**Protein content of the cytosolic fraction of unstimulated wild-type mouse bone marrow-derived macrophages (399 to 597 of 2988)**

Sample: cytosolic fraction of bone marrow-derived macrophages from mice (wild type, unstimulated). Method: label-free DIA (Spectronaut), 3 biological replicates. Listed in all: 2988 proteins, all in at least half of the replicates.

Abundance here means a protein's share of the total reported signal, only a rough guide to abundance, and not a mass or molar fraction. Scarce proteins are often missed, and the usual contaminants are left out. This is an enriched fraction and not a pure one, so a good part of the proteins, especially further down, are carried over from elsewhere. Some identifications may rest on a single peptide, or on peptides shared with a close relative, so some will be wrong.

Na(+)/H(+) exchange regulatory cofactor NHE-RF1 (Nherf1): 0.034%, known location: cytoplasm and apical cell membrane; Protein SGT1 homolog (Sugt1): 0.034%, known location: cytoplasm and nucleus; Glutaredoxin-3 (Glrx3): 0.034%, known location: cytoplasm and cytosol; Twinfilin-2 (Twf2): 0.034%, known location: cytoplasm and cytoskeleton; Prostaglandin E synthase 3 (Ptges3): 0.034%, known location: cytoplasm; Dihydrofolate reductase (Dhfr): 0.033%, known location: mitochondrion and cytoplasm; Vinculin (Vcl): 0.033%, known location: cell membrane and cell junction; Serine/threonine-protein phosphatase PP1-alpha catalytic subunit (Ppp1ca): 0.033%, known location: cytoplasm and nucleus; Cathepsin D (Ctsd): 0.033%, known location: lysosome and melanosome; Sterol-4-alpha-carboxylate 3-dehydrogenase, decarboxylating (Nsdhl): 0.033%, known location: endoplasmic reticulum and lipid droplet; Phosphoglucomutase-1 (Pgm1): 0.033%, known location: cytoplasm; Inosine-5'-monophosphate dehydrogenase 1 (Impdh1): 0.033%, known location: cytoplasm and nucleus; 26S proteasome regulatory subunit 10B (Psmc6): 0.032%, known location: cytoplasm and nucleus; Platelet-activating factor acetylhydrolase IB subunit beta (Pafah1b1): 0.032%, known location: cytoplasm and cytoskeleton; UTP--glucose-1-phosphate uridylyltransferase (Ugp2): 0.032%, known location: cytoplasm; 26S proteasome regulatory subunit 8 (Psmc5): 0.032%, known location: cytoplasm and nucleus.
BolA-like protein 2 (Bola2): 0.032%, known location: cytoplasm and nucleus; Filamin-B (Flnb): 0.032%, known location: cytoplasm and cell cortex; Sorting nexin-12 (Snx12): 0.032%, known location: membrane; Phosphopentomutase (Pgm2): 0.032%, known location: cytoplasm and cytosol; V-type proton ATPase subunit C 1 (Atp6v1c1): 0.032%, known location: cytoplasmic vesicle and secretory vesicle; Guanine deaminase (Gda): 0.031%; DNA damage-binding protein 1 (Ddb1): 0.031%, known location: cytoplasm and nucleus; Protein kinase C delta type (Prkcd): 0.031%, known location: cytoplasm and perinuclear region; Acidic leucine-rich nuclear phosphoprotein 32 family member A (Anp32a): 0.031%, known location: nucleus and cytoplasm; Valine--tRNA ligase (Vars1): 0.031%; Histone-binding protein RBBP4 (Rbbp4): 0.031%, known location: nucleus and chromosome; Eukaryotic translation initiation factor 2 subunit 1 (Eif2s1): 0.031%, known location: cytoplasm and stress granule; Ras-related protein Rab-1A (Rab1a): 0.031%, known location: Golgi and endoplasmic reticulum; Dihydropyrimidinase-related protein 4 (Dpysl4): 0.031%, known location: cytoplasm; Actin-related protein 3 (Actr3): 0.031%, known location: cytoplasm and cytoskeleton; 26S proteasome regulatory subunit 6B (Psmc4): 0.031%, known location: cytoplasm and nucleus.
Importin-7 (Ipo7): 0.031%, known location: cytoplasm and nucleus; Glia maturation factor beta (Gmfb): 0.031%; Ubiquitin-like modifier-activating enzyme ATG7 (Atg7): 0.031%, known location: cytoplasm and preautophagosomal structure; 26S proteasome non-ATPase regulatory subunit 6 (Psmd6): 0.031%; Aminoacyl tRNA synthase complex-interacting multifunctional protein 1 (Aimp1): 0.031%, known location: nucleus and cytoplasm; Glucose-induced degradation protein 8 homolog (Gid8): 0.03%, known location: cytoplasm and nucleus; NmrA-like family domain-containing protein 1 (Nmral1): 0.03%, known location: cytoplasm and perinuclear region; Importin-5 (Ipo5): 0.03%, known location: cytoplasm and nucleus; cAMP-dependent protein kinase type I-alpha regulatory subunit (Prkar1a): 0.03%, known location: cell membrane; Phosphoinositide 3-kinase adapter protein 1 (Pik3ap1): 0.03%, known location: cytoplasm and cell membrane; Regulator of G-protein signaling 10 (Rgs10): 0.03%, known location: cytoplasm and cytosol; Astrocytic phosphoprotein PEA-15 (Pea15): 0.03%, known location: cytoplasm; Protein FAM227B (Fam227b): 0.03%; Pyridoxal kinase (Pdxk): 0.03%, known location: cytoplasm and cytosol; Ubiquitin carboxyl-terminal hydrolase 9X (Usp9x): 0.03%, known location: cytoplasm and cytosol; Latexin (Lxn): 0.029%, known location: cytoplasm.
Lysine--tRNA ligase (Kars1): 0.029%, known location: cytoplasm and cytosol; Asparagine synthetase [glutamine-hydrolyzing] (Asns): 0.029%; Deoxynucleoside triphosphate triphosphohydrolase SAMHD1 (Samhd1): 0.029%, known location: nucleus and chromosome; MOB kinase activator 3A (Mob3a): 0.029%; Protein diaphanous homolog 1 (Diaph1): 0.029%, known location: cell membrane and cell projection; Ribonucleoside-diphosphate reductase subunit M2 (Rrm2): 0.029%, known location: cytoplasm and nucleus; Actin-related protein 2/3 complex subunit 2 (Arpc2): 0.029%, known location: cytoplasm and cytoskeleton; Serine/threonine-protein phosphatase PP1-gamma catalytic subunit (Ppp1cc): 0.029%, known location: cytoplasm and nucleus; cAMP-regulated phosphoprotein 19 (Arpp19): 0.029%, known location: cytoplasm; SUMO-activating enzyme subunit 1 (Sae1): 0.029%, known location: nucleus; Coronin-1B (Coro1b): 0.029%, known location: cytoplasm and cytoskeleton; Methionine--tRNA ligase, cytoplasmic (Mars1): 0.029%, known location: cytoplasm and cytosol; Proteasome subunit beta type-7 (Psmb7): 0.029%, known location: cytoplasm and nucleus; Proto-oncogene vav (Vav1): 0.028%; Proteasome subunit beta type-3 (Psmb3): 0.028%, known location: cytoplasm and nucleus; Cathepsin S (Ctss): 0.028%, known location: lysosome and secreted.
Annexin A2 (Anxa2): 0.028%, known location: secreted and extracellular space; E3 ubiquitin-protein ligase RBX1 (Rbx1): 0.028%, known location: cytoplasm and nucleus; Activated RNA polymerase II transcriptional coactivator p15 (Sub1): 0.028%, known location: nucleus; Aminopeptidase N (Anpep): 0.028%, known location: cell membrane; V-type proton ATPase subunit H (Atp6v1h): 0.028%, known location: cytoplasmic vesicle and clathrin-coated vesicle membrane; Nuclear autoantigenic sperm protein (Nasp): 0.028%, known location: cytoplasm and nucleus; Small ribosomal subunit protein uS13 (Rps18): 0.028%, known location: cytoplasm; Histone H4 (H4c1): 0.028%, known location: nucleus and chromosome; Amyloid beta A4 precursor protein-binding family B member 1-interacting protein (Apbb1ip): 0.028%, known location: cell membrane and cell projection; 26S proteasome non-ATPase regulatory subunit 3 (Psmd3): 0.028%; Dual specificity mitogen-activated protein kinase kinase 1 (Map2k1): 0.028%, known location: cytoplasm and cytoskeleton; High mobility group protein B2 (Hmgb2): 0.028%, known location: nucleus and chromosome; GMP reductase 2 (Gmpr2): 0.027%; 6-phosphogluconolactonase (Pgls): 0.027%, known location: cytoplasm; Eukaryotic translation initiation factor 3 subunit A (Eif3a): 0.027%, known location: cytoplasm and cytoskeleton; Small ribosomal subunit protein eS4 (Rps4x): 0.027%, known location: cytoplasm and nucleus.
Tyrosine-protein phosphatase non-receptor type 6 (Ptpn6): 0.027%, known location: cytoplasm and nucleus; PCNA-associated factor (Pclaf): 0.027%, known location: nucleus and cytoplasm; Methionine adenosyltransferase 2 subunit beta (Mat2b): 0.027%; Caspase-3 (Casp3): 0.027%, known location: cytoplasm; Dihydropteridine reductase (Qdpr): 0.027%; Puromycin-sensitive aminopeptidase (Npepps): 0.026%, known location: cytoplasm and cytosol; Ubiquitin carboxyl-terminal hydrolase isozyme L5 (Uchl5): 0.026%, known location: cytoplasm and nucleus; Myc box-dependent-interacting protein 1 (Bin1): 0.026%, known location: nucleus and cytoplasm; Protein phosphatase 1 regulatory subunit 14B (Ppp1r14b): 0.026%, known location: cytoplasm; Proteasome subunit beta type-5 (Psmb5): 0.026%, known location: cytoplasm and nucleus; Glutathione S-transferase P 1 (Gstp1): 0.026%, known location: cytoplasm and mitochondrion; Aldo-keto reductase family 1 member C13 (Akr1c13): 0.026%; Lysozyme C-2 (Lyz2): 0.026%, known location: secreted; Prefoldin subunit 2 (Pfdn2): 0.026%, known location: nucleus and cytoplasm; Gasdermin-D (Gsdmd): 0.026%, known location: cytoplasm and cytosol; N-acetyl-D-glucosamine kinase (Nagk): 0.026%.
Ribosyldihydronicotinamide dehydrogenase [quinone] (Nqo2): 0.026%, known location: cytoplasm; Protein arginine N-methyltransferase 1 (Prmt1): 0.026%, known location: nucleus and nucleoplasm; Cullin-associated NEDD8-dissociated protein 1 (Cand1): 0.026%, known location: cytoplasm and nucleus; Guanine nucleotide-binding protein G(I)/G(S)/G(T) subunit beta-2 (Gnb2): 0.026%, known location: cytoplasm and perinuclear region; Ubiquitin-like protein 7 (Ubl7): 0.026%; Switch-associated protein 70 (Swap70): 0.025%, known location: cytoplasm and cell membrane; Small ribosomal subunit protein uS2 (Rpsa): 0.025%, known location: cell membrane and cytoplasm; Importin-8 (Ipo8): 0.025%, known location: cytoplasm and nucleus; Glyoxalase domain-containing protein 4 (Glod4): 0.025%, known location: mitochondrion; Enolase-phosphatase E1 (Enoph1): 0.025%, known location: cytoplasm and nucleus; Four and a half LIM domains protein 3 (Fhl3): 0.025%, known location: nucleus and cytoplasm; Shootin-1 (Shtn1): 0.025%, known location: perikaryon and cell projection; Leucine-rich repeat flightless-interacting protein 1 (Lrrfip1): 0.025%, known location: nucleus and cytoplasm; Ubiquitin-fold modifier 1 (Ufm1): 0.025%, known location: nucleus and cytoplasm; Thioredoxin domain-containing protein 17 (Txndc17): 0.025%, known location: cytoplasm; GRIP1-associated protein 1 (Gripap1): 0.025%, known location: early endosome membrane and recycling endosome membrane.
Peptidyl-prolyl cis-trans isomerase FKBP4 (Fkbp4): 0.025%, known location: cytoplasm and cytosol; Transportin-1 (Tnpo1): 0.025%, known location: cytoplasm and nucleus; Vacuolar protein sorting-associated protein VTA1 homolog (Vta1): 0.025%, known location: cytoplasm and endosome membrane; THUMP domain-containing protein 1 (Thumpd1): 0.025%; Tropomyosin alpha-1 chain (Tpm1): 0.025%, known location: cytoplasm and cytoskeleton; Programmed cell death 6-interacting protein (Pdcd6ip): 0.025%, known location: cytoplasm and cytosol; Small ribosomal subunit protein RACK1 (Rack1): 0.025%, known location: cell membrane and cytoplasm; Hepatoma-derived growth factor (Hdgf): 0.025%, known location: nucleus and cytoplasm; Adenosine kinase (Adk): 0.025%, known location: nucleus and cytoplasm; Thymidine kinase, cytosolic (Tk1): 0.025%, known location: cytoplasm; Protein phosphatase 1 regulatory subunit 7 (Ppp1r7): 0.025%, known location: nucleus; Neutrophil cytosol factor 4 (Ncf4): 0.025%, known location: cytoplasm and cytosol; Mitotic checkpoint serine/threonine-protein kinase BUB1 (Bub1): 0.025%, known location: nucleus and chromosome; Platelet-activating factor acetylhydrolase IB subunit alpha1 (Pafah1b3): 0.025%, known location: cytoplasm; Glycerol-3-phosphate dehydrogenase 1-like protein (Gpd1l): 0.024%, known location: cytoplasm; Protein kinase C beta type (Prkcb): 0.024%, known location: cytoplasm and nucleus.
Eukaryotic translation initiation factor 6 (Eif6): 0.024%, known location: cytoplasm and nucleus; Tubulin-specific chaperone A (Tbca): 0.024%, known location: cytoplasm and cytoskeleton; Protein CDV3 (Cdv3): 0.024%, known location: cytoplasm; 26S proteasome non-ATPase regulatory subunit 9 (Psmd9): 0.024%; Isopentenyl-diphosphate Delta-isomerase 1 (Idi1): 0.024%, known location: peroxisome; Putative adenosylhomocysteinase 3 (Ahcyl2): 0.024%, known location: cytoplasm and microsome; Protein phosphatase 3 catalytic subunit alpha (Ppp3ca): 0.024%, known location: cytoplasm and cell membrane; Pleckstrin homology domain-containing family O member 2 (Plekho2): 0.024%; 26S proteasome non-ATPase regulatory subunit 7 (Psmd7): 0.024%; Argininosuccinate lyase (Asl): 0.024%; Aminoacyl tRNA synthase complex-interacting multifunctional protein 2 (Aimp2): 0.024%, known location: cytoplasm and cytosol; Lambda-crystallin homolog (Cryl1): 0.024%, known location: cytoplasm; Mitogen-activated protein kinase 1 (Mapk1): 0.024%, known location: cytoplasm and cytoskeleton; Mitochondrial peptide methionine sulfoxide reductase (Msra): 0.024%, known location: mitochondrion and cytoplasm; Vacuolar protein sorting-associated protein 4B (Vps4b): 0.023%, known location: late endosome membrane; Tubulin-specific chaperone C (Tbcc): 0.023%, known location: cytoplasm.
Ubiquitin carboxyl-terminal hydrolase isozyme L3 (Uchl3): 0.023%, known location: cytoplasm; Coronin-1C (Coro1c): 0.023%, known location: cell membrane and cell projection; BRO1 domain-containing protein BROX (Brox): 0.023%, known location: nucleus; ATP-dependent 6-phosphofructokinase, platelet type (Pfkp): 0.023%, known location: cytoplasm; Pleckstrin (Plek): 0.023%; Programmed cell death protein 5 (Pdcd5): 0.023%; V-type proton ATPase subunit D (Atp6v1d): 0.023%, known location: membrane and cytoplasmic vesicle; Core-binding factor subunit beta (Cbfb): 0.023%, known location: nucleus; Copine-1 (Cpne1): 0.023%, known location: nucleus and cytoplasm; Phospholipase A-2-activating protein (Plaa): 0.023%, known location: nucleus and cytoplasm; Clathrin light chain A (Clta): 0.023%, known location: cytoplasmic vesicle membrane and membrane; Heterogeneous nuclear ribonucleoprotein D0 (Hnrnpd): 0.023%, known location: nucleus and cytoplasm; Lactoylglutathione lyase (Glo1): 0.023%; Galactose mutarotase (Galm): 0.022%, known location: cytoplasm; Myoferlin (Myof): 0.022%, known location: cell membrane and nucleus; Apoptosis regulator BAX (Bax): 0.022%, known location: mitochondrion and cytoplasm.
Charged multivesicular body protein 4b (Chmp4b): 0.022%, known location: cytoplasm and cytosol; Pyridoxal phosphate homeostasis protein (Plpbp): 0.022%; Glutathione peroxidase 1 (Gpx1): 0.022%, known location: cytoplasm and mitochondrion; Guanine nucleotide-binding protein-like 1 (Gnl1): 0.022%; Replication protein A 70 kDa DNA-binding subunit (Rpa1): 0.022%, known location: nucleus and pml body; Ribonucleoside-diphosphate reductase large subunit (Rrm1): 0.022%, known location: cytoplasm; PEST proteolytic signal-containing nuclear protein (Pcnp): 0.022%, known location: nucleus; m7GpppX diphosphatase (Dcps): 0.022%, known location: cytoplasm and nucleus; Acyl-protein thioesterase 1 (Lypla1): 0.022%, known location: cytoplasm and cell membrane; Ras-related protein Rab-22A (Rab22a): 0.022%, known location: endosome membrane and cell membrane; E3 ubiquitin-protein ligase HUWE1 (Huwe1): 0.022%, known location: cytoplasm and nucleus; Protein disulfide-isomerase A6 (Pdia6): 0.021%, known location: endoplasmic reticulum and cell membrane; Echinoderm microtubule-associated protein-like 2 (Eml2): 0.021%, known location: cytoplasm and cytoskeleton; Phosphoserine phosphatase (Psph): 0.021%, known location: cytoplasm and cytosol; COP9 signalosome complex subunit 1 (Gps1): 0.021%, known location: cytoplasm and nucleus; NudC domain-containing protein 2 (Nudcd2): 0.021%, known location: chromosome and centromere.
Heterogeneous nuclear ribonucleoprotein U (Hnrnpu): 0.021%, known location: nucleus and chromosome; N-acetylgalactosamine kinase (Galk2): 0.021%; Caspase-1 (Casp1): 0.021%, known location: cytoplasm and cell membrane; UV excision repair protein RAD23 homolog A (Rad23a): 0.021%, known location: nucleus; Ubiquilin-1 (Ubqln1): 0.021%, known location: nucleus and cytoplasm; ATPase GET3 (Get3): 0.021%, known location: cytoplasm and endoplasmic reticulum; Tumor protein D54 (Tpd52l2): 0.021%; Tubulin alpha chain-like 3 (Tubal3): 0.021%, known location: cytoplasm and cytoskeleton; Ras-related protein Rab-7a (Rab7a): 0.021%, known location: cytoplasmic vesicle and phagosome membrane; SUMO-conjugating enzyme UBC9 (Ube2i): 0.021%, known location: nucleus and cytoplasm; Malate dehydrogenase, mitochondrial (Mdh2): 0.021%, known location: mitochondrion; Tubulin--tyrosine ligase-like protein 12 (Ttll12): 0.02%, known location: cytoplasm and midbody; Microtubule-associated protein RP/EB family member 1 (Mapre1): 0.02%, known location: cytoplasm and cytoskeleton; Tubulin alpha-1C chain (Tuba1c): 0.02%, known location: cytoplasm and cytoskeleton; Heterogeneous nuclear ribonucleoprotein F (Hnrnpf): 0.02%, known location: nucleus and nucleoplasm; Mannose-1-phosphate guanylyltransferase catalytic subunit beta (Gmppb): 0.02%, known location: cytoplasm.
Carbonyl reductase [NADPH] 1 (Cbr1): 0.02%, known location: cytoplasm; Eukaryotic translation initiation factor 3 subunit E (Eif3e): 0.02%, known location: cytoplasm and nucleus; Y-box-binding protein 1 (Ybx1): 0.02%, known location: cytoplasm and nucleus; Hsp70-binding protein 1 (Hspbp1): 0.02%; S-phase kinase-associated protein 1 (Skp1): 0.02%; Acylamino-acid-releasing enzyme (Apeh): 0.02%, known location: cytoplasm; GMP synthase [glutamine-hydrolyzing] (Gmps): 0.02%, known location: cytoplasm and cytosol.